APZ42_020784, Elongation factor Tu, Daphnia magna

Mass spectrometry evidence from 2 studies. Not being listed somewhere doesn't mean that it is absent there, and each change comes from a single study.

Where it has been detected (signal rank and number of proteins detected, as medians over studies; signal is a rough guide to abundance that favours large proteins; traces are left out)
* whole organism	#590 of 2300 (1 study)
* gut	#880 of 5000 (1 study)
* whole body	#890 of 4400 (1 study)